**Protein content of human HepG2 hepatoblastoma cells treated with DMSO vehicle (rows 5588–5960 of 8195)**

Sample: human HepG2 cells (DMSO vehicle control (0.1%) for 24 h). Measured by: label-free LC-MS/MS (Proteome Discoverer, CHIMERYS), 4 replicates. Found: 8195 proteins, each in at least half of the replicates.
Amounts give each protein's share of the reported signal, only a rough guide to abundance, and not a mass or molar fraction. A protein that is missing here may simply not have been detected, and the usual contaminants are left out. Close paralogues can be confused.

rank	gene name	amount (ppm)	seen in
5588	SLC2A10	5.2	4/4
5589	SAMD4A	5.2	4/4
5590	GPAT3	5.2	4/4
5591	ARIH2	5.2	4/4
5592	FBXW11	5.2	4/4
5593	DRAP1	5.2	4/4
5594	DNAJB2	5.2	4/4
5595	SPAG1	5.2	4/4
5596	NKAPD1	5.2	4/4
5597	KIAA0930	5.1	4/4
5598	GPS2	5.1	4/4
5599	MAPK13	5.1	4/4
5600	FAM210A	5.1	4/4
5601	ARID3B	5.1	4/4
5602	SLC17A5	5.1	4/4
5603	AMBRA1	5.1	4/4
5604	FANCG	5.1	4/4
5605	LYRM1	5.1	4/4
5606	CLDN6	5.1	4/4
5607	PRR14	5.1	4/4
5608	ACVR1	5.1	4/4
5609	SDCBP	5.1	4/4
5610	AHDC1	5.1	4/4
5611	RNFT1	5.1	4/4
5612	PDCD7	5.1	4/4
5613	MAPKAPK2	5.1	4/4
5614	PDZD11	5.1	4/4
5615	ANAPC10	5	4/4
5616	CRLF3	5	4/4
5617	VPS8	5	4/4
5618	EXT1	5	4/4
5619	INO80C	5	4/4
5620	DPY19L3	5	4/4
5621	MAFG	5	4/4
5622	FKRP	5	4/4
5623	HPN	5	4/4
5624	PMM1	5	4/4
5625	HDHD2	5	4/4
5626	CCNL2	5	4/4
5627	STXBP1	5	4/4
5628	HPS6	5	4/4
5629	CLK1	5	4/4
5630	BAG4	5	4/4
5631	CLP1	5	4/4
5632	DOT1L	5	4/4
5633	MTR	5	4/4
5634	ZNF185	5	4/4
5635	BCL10	5	4/4
5636	FRMD6	5	4/4
5637	PRR12	5	4/4
5638	STARD3	5	4/4
5639	DMXL2	5	4/4
5640	ANKRD13A	5	4/4
5641	AS3MT	5	4/4
5642	ZBTB40	5	4/4
5643	HEG1	4.9	4/4
5644	MTIF3	4.9	4/4
5645	GALT	4.9	4/4
5646	PEX19	4.9	4/4
5647	ACTL6B	4.9	3/4
5648	CHMP5	4.9	4/4
5649	SLC6A8	4.9	4/4
5650	OBI1	4.9	4/4
5651	BIRC2	4.9	4/4
5652	TAF3	4.9	4/4
5653	NOTCH2	4.9	4/4
5654	GTPBP2	4.9	4/4
5655	CPN2	4.9	4/4
5656	DLK1	4.9	4/4
5657	MIB2	4.9	4/4
5658	PBX2	4.9	4/4
5659	STXBP5	4.9	4/4
5660	SPPL2A	4.9	4/4
5661	ZBTB1	4.9	4/4
5662	NDST1	4.8	4/4
5663	LIAS	4.8	4/4
5664	TDP1	4.8	4/4
5665	SERINC3	4.8	4/4
5666	MICALL1	4.8	4/4
5667	MTFR1	4.8	4/4
5668	CMC1	4.8	4/4
5669	GNG10	4.8	4/4
5670	ERCC6	4.8	4/4
5671	IRS1	4.8	4/4
5672	WDR41	4.8	4/4
5673	NMT2	4.8	4/4
5674	HSPA6	4.8	4/4
5675	PDSS1	4.8	4/4
5676	NHSL3	4.8	4/4
5677	EMILIN1	4.8	4/4
5678	RBL1	4.8	4/4
5679	CEP192	4.8	4/4
5680	ASAP3	4.8	4/4
5681	PYGM	4.8	4/4
5682	MED25	4.8	4/4
5683	SEC22A	4.8	4/4
5684	USP46	4.8	4/4
5685	TOR4A	4.8	4/4
5686	ARAF	4.8	4/4
5687	JRK	4.8	4/4
5688	TNRC6B	4.8	4/4
5689	SLC38A7	4.8	4/4
5690	ITGB4	4.8	4/4
5691	UBE2E1	4.8	4/4
5692	USF1	4.8	4/4
5693	DDO	4.8	4/4
5694	UBE2E3	4.7	4/4
5695	TRIM14	4.7	4/4
5696	NCOA4	4.7	4/4
5697	CINP	4.7	4/4
5698	CNBP	4.7	4/4
5699	KRT7	4.7	4/4
5700	RAB3D	4.7	4/4
5701	ALDH1A3	4.7	4/4
5702	PSMB8	4.7	4/4
5703	RNF13	4.7	4/4
5704	ZNF609	4.7	4/4
5705	ZNF280C	4.7	4/4
5706	SLC25A30	4.7	4/4
5707	UBA7	4.7	4/4
5708	SPDL1	4.7	4/4
5709	TYK2	4.7	4/4
5710	NIBAN1	4.7	4/4
5711	MAU2	4.7	4/4
5712	RASAL2	4.7	4/4
5713	FHIP2B	4.6	4/4
5714	JADE3	4.6	4/4
5715	PDE6C	4.6	4/4
5716	GPN1	4.6	4/4
5717	MBTPS1	4.6	4/4
5718	TYSND1	4.6	4/4
5719	DCTN6	4.6	4/4
5720	CCDC9	4.6	4/4
5721	SKP2	4.6	4/4
5722	ING3	4.6	4/4
5723	ELF2	4.6	4/4
5724	ALKBH7	4.6	4/4
5725	MTPN	4.6	4/4
5726	ICE1	4.6	4/4
5727	TLE3	4.6	4/4
5728	REV3L	4.6	4/4
5729	ZNF787	4.6	4/4
5730	UTP23	4.6	4/4
5731	ZFYVE21	4.6	4/4
5732	PRCC	4.6	4/4
5733	NF2	4.6	4/4
5734	ZBTB8OS	4.6	4/4
5735	F8A1	4.5	4/4
5736	TBX3	4.5	4/4
5737	PCBP4	4.5	4/4
5738	FBXO17	4.5	4/4
5739	TRIT1	4.5	4/4
5740	LRP10	4.5	4/4
5741	NAA80	4.5	4/4
5742	DOK1	4.5	4/4
5743	PIAS1	4.5	4/4
5744	MLLT10	4.5	4/4
5745	ME1	4.5	4/4
5746	VLDLR	4.5	4/4
5747	SGF29	4.5	4/4
5748	TARS3	4.5	4/4
5749	CDC45	4.5	4/4
5750	ZRANB3	4.5	4/4
5751	RNF220	4.5	4/4
5752	CSNK1G1	4.5	4/4
5753	CASKIN2	4.5	4/4
5754	APAF1	4.5	4/4
5755	NFIC	4.5	4/4
5756	REPIN1	4.5	4/4
5757	CCNA2	4.5	4/4
5758	KCTD9	4.5	4/4
5759	SINHCAF	4.5	4/4
5760	AKTIP	4.5	4/4
5761	RNASEH2B	4.5	4/4
5762	ADGRA3	4.5	4/4
5763	AP4S1	4.5	4/4
5764	PHYHD1	4.5	4/4
5765	RPS6KA4	4.5	4/4
5766	SPARC	4.5	4/4
5767	SERPINE2	4.4	4/4
5768	CLCN6	4.4	4/4
5769	TCP11L1	4.4	4/4
5770	TVP23B	4.4	4/4
5771	WDR20	4.4	4/4
5772	SIK2	4.4	4/4
5773	TMED8	4.4	4/4
5774	AREL1	4.4	4/4
5775	SLC25A29	4.4	4/4
5776	TXNDC15	4.4	4/4
5777	ZBTB10	4.4	4/4
5778	AP4E1	4.4	4/4
5779	SAMD9	4.4	4/4
5780	MPZL2	4.4	4/4
5781	AIRIM	4.4	4/4
5782	TMEM65	4.4	4/4
5783	SMAD2	4.4	4/4
5784	RNPC3	4.4	4/4
5785	TLK1	4.4	4/4
5786	CHAC2	4.4	4/4
5787	OTUD5	4.4	4/4
5788	ZNF830	4.4	4/4
5789	IP6K1	4.4	4/4
5790	KIF18B	4.4	4/4
5791	VMA21	4.4	4/4
5792	DIXDC1	4.3	4/4
5793	MON1B	4.3	4/4
5794	CGGBP1	4.3	4/4
5795	LETMD1	4.3	4/4
5796	SHFL	4.3	4/4
5797	ELF1	4.3	4/4
5798	RNF126	4.3	4/4
5799	SMYD3	4.3	4/4
5800	EPC2	4.3	4/4
5801	MIS12	4.3	4/4
5802	B4GALT4	4.3	4/4
5803	ATP12A	4.3	4/4
5804	KDM6A	4.3	4/4
5805	DNAJC25	4.3	4/4
5806	ZBTB38	4.3	4/4
5807	LRRC58	4.3	4/4
5808	ADIPOR1	4.3	4/4
5809	MKRN2	4.3	4/4
5810	NBR1	4.3	4/4
5811	REEP3	4.3	4/4
5812	TMEM237	4.3	4/4
5813	DDX19B	4.3	4/4
5814	CLEC16A	4.2	4/4
5815	POU2F1	4.2	4/4
5816	ATG13	4.2	4/4
5817	MAP7D2	4.2	4/4
5818	BLZF1	4.2	4/4
5819	PRDM10	4.2	4/4
5820	GINM1	4.2	4/4
5821	MAP4K5	4.2	4/4
5822	DIAPH2	4.2	4/4
5823	TMEM51	4.2	4/4
5824	CACUL1	4.2	4/4
5825	HAUS4	4.2	4/4
5826	TAPT1	4.2	4/4
5827	CREBBP	4.2	4/4
5828	PTAR1	4.2	4/4
5829	C3orf33	4.2	4/4
5830	PXK	4.2	4/4
5831	PSD3	4.2	4/4
5832	TANGO6	4.2	4/4
5833	USP6NL	4.2	4/4
5834	NOPCHAP1	4.2	4/4
5835	PHYH	4.2	4/4
5836	WDR83	4.2	4/4
5837	PCLO	4.2	4/4
5838	NADK	4.2	4/4
5839	FAM111A	4.2	3/4
5840	DGKE	4.2	4/4
5841	RAB5B	4.2	4/4
5842	NUDT15	4.2	4/4
5843	MAGED4	4.2	4/4
5844	POLR2F	4.2	4/4
5845	MAX	4.2	4/4
5846	ING5	4.2	4/4
5847	CTAG2	4.2	4/4
5848	CPNE2	4.2	4/4
5849	RCOR3	4.2	4/4
5850	STX10	4.1	4/4
5851	NANP	4.1	4/4
5852	KBTBD7	4.1	4/4
5853	WLS	4.1	4/4
5854	HOMER3	4.1	4/4
5855	ECM1	4.1	4/4
5856	PTGFRN	4.1	4/4
5857	SS18	4.1	4/4
5858	TERF1	4.1	4/4
5859	MTRR	4.1	4/4
5860	SGTB	4.1	4/4
5861	FAM177A1	4.1	4/4
5862	SNRNP48	4.1	4/4
5863	MYCBP	4.1	4/4
5864	MTRES1	4.1	4/4
5865	GCC1	4.1	4/4
5866	LDLRAP1	4.1	4/4
5867	HERC1	4.1	4/4
5868	CDC20	4.1	4/4
5869	DEF6	4.1	4/4
5870	MCRIP1	4.1	4/4
5871	RAD52	4.1	4/4
5872	CLCN3	4.1	4/4
5873	RAB30	4.1	4/4
5874	CEP135	4.1	4/4
5875	SDHAF2	4.1	4/4
5876	LAMTOR5	4.1	4/4
5877	CASC3	4.1	4/4
5878	VPS13D	4.1	4/4
5879	PRKAR1B	4.1	4/4
5880	CEBPA	4.1	4/4
5881	HECTD4	4.1	4/4
5882	RHOC	4.1	4/4
5883	UNC13B	4	4/4
5884	ANKRD44	4	4/4
5885	HJURP	4	4/4
5886	UBXN6	4	4/4
5887	STEAP1	4	4/4
5888	NCK2	4	4/4
5889	PLD6	4	4/4
5890	CHMP2A	4	4/4
5891	TBC1D1	4	4/4
5892	RWDD4	4	4/4
5893	MEST	4	4/4
5894	TNFAIP3	4	4/4
5895	SNX24	4	4/4
5896	CDC42BPG	4	2/4
5897	FHIP1B	4	4/4
5898	CCDC88C	4	4/4
5899	CHMP2B	4	4/4
5900	TMEM164	4	4/4
5901	MLF2	4	4/4
5902	CTSZ	4	4/4
5903	CHRAC1	4	4/4
5904	MINK1	4	4/4
5905	MBIP	4	4/4
5906	ATXN3	4	4/4
5907	SPG11	4	4/4
5908	ESPL1	4	4/4
5909	BRAP	4	4/4
5910	CHST12	4	4/4
5911	CDKN2AIPNL	4	4/4
5912	ADNP2	4	4/4
5913	NUCKS1	4	4/4
5914	KMT2C	3.9	4/4
5915	ZZZ3	3.9	4/4
5916	PLXNA2	3.9	4/4
5917	BSDC1	3.9	4/4
5918	AP1S3	3.9	4/4
5919	TNRC18	3.9	4/4
5920	N4BP1	3.9	4/4
5921	TENT2	3.9	4/4
5922	ZNF384	3.9	4/4
5923	PAPOLG	3.9	4/4
5924	CLCN2	3.9	4/4
5925	CC2D1B	3.9	4/4
5926	DIAPH3	3.9	4/4
5927	SLC15A4	3.9	4/4
5928	RFFL	3.9	4/4
5929	SNX14	3.9	4/4
5930	NAA40	3.9	4/4
5931	MTMR10	3.9	4/4
5932	ATXN1L	3.9	4/4
5933	SLC2A4	3.9	4/4
5934	INTS15	3.9	4/4
5935	TRHDE	3.9	4/4
5936	THAP12	3.9	4/4
5937	HDAC3	3.9	4/4
5938	AHCYL2	3.9	4/4
5939	LMBRD1	3.9	4/4
5940	CCDC9B	3.9	4/4
5941	WDR25	3.9	4/4
5942	CD9	3.9	4/4
5943	RPAP2	3.9	4/4
5944	SLC5A3	3.9	4/4
5945	AIF1L	3.9	4/4
5946	SYTL1	3.9	4/4
5947	VANGL1	3.9	4/4
5948	CES3	3.8	4/4
5949	CAPG	3.8	4/4
5950	FBXO30	3.8	4/4
5951	TPCN1	3.8	4/4
5952	EME1	3.8	4/4
5953	NCAPH2	3.8	4/4
5954	SH3PXD2B	3.8	4/4
5955	ZDHHC6	3.8	4/4
5956	BNC2	3.8	4/4
5957	PPP1R13L	3.8	4/4
5958	ZNF428	3.8	4/4
5959	ITPK1	3.8	4/4
5960	NFIX	3.8	4/4